**Rattus norvegicus Transmembrane protein 237 (Tmem237)**

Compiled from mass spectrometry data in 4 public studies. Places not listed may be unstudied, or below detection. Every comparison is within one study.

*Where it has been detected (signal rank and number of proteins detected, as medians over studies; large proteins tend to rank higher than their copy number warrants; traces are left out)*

cerebellum molecular layer  #3300 of 5100 (1 study)
cerebellar white matter  #3400 of 4900 (1 study)
spinal cord  #4800 of 7100 (1 study)
INS-1E cells  #6900 of 10000 (1 study)

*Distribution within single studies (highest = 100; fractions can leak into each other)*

fractions of INS-1E cells: nucleus 100, membranes 41, whole 18

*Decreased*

3 days of differentiation vs undifferentiated myoblasts, in membrane-enriched fraction of rat L6 myoblast cell line differentiated into myotubes: 1.9-fold (n=3)
7-day myotubes vs undifferentiated myoblasts, in membrane-enriched fraction of rat L6 myoblast cell line differentiated into myotubes: 2-fold (n=3)

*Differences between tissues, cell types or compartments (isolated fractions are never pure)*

nucleus vs total lysate, in Rattus norvegicus INS-1E cells: 5-fold higher (n=3)